## Mus musculus Pibf1, Progesterone immunomodulatory binding factor 1 [E9Q6K3]

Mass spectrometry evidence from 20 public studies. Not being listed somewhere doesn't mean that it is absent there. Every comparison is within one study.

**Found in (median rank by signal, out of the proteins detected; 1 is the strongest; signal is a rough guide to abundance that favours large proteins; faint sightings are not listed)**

* MIN6 cells: no. 2000 of 8300 (1 study)
* kidney glomerulus: no. 3200 of 8800 (1 study)
* neocortex: no. 3000 of 5100 (1 study)
* astrocytes: no. 3500 of 6200 (1 study)
* pluripotent stem cells: no. 4000 of 7000 (1 study)
* CD4+ T cells: no. 4100 of 7100 (2 studies, 3600 to 4500)
* Ba/F3 cells: no. 3800 of 5700 (1 study)
* retina: no. 3900 of 5800 (1 study)
* blood progenitor cells: no. 4800 of 8300 (1 study)
* CD8+ T cells: no. 4700 of 7700 (3 studies, 4500 to 5200)
* Th2 cells: no. 4800 of 7200 (1 study)
* glomeruli: no. 6400 of 9700 (1 study)

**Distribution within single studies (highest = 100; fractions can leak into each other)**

* spleen 100, bone marrow 85, lung 5

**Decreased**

* B cells purified from lymph nodes of adult C57BL/6 mice | anti-CD40 (40 h) vs naive | 1.8-fold (n=3)
* B cells purified from lymph nodes of adult C57BL/6 mice | anti-CD40 + IL-4 (40 h) vs naive | 2.7-fold (n=3)
* B cells purified from lymph nodes of adult C57BL/6 mice | anti-IgM (40 h) vs naive | 4.4-fold (n=3)
* B cells purified from lymph nodes of adult C57BL/6 mice | anti-IgM + anti-CD40 (40 h) vs naive | 4.3-fold (n=3); this study has 2 more such comparisons
* mouse embryonic fibroblasts and early iPSC colonies during reprogramming with Yamanaka factors | day 3 vs day 0 of reprogramming, CYLD-deficient | 2.8-fold (n=3)
* mouse EPP2 pancreatic cancer cells with doxycycline-induced Cas9 | Ctu1 knockout vs control, both with 50 nM rapamycin | 1.5-fold (n=5)
* mouse EPP2 pancreatic cancer cells with doxycycline-induced Cas9 | Elp3 knockout vs control, both with 50 nM rapamycin | 1.5-fold (n=5)
* cultured primary mouse mast cells | IL-4 vs untreated | 1.5-fold (n=4)
* cultured primary mouse mast cells | IgE and IL-4 vs untreated | 1.5-fold (n=4)
* cultured primary mouse mast cells | IgE and IL-33 vs untreated | 2.1-fold (n=4)
* cultured primary mouse mast cells | IL-4 and IL-33 vs untreated | 2.3-fold (n=4)
* cultured primary mouse mast cells | IgE, IL-4 and IL-33 vs untreated | 3.1-fold (n=4)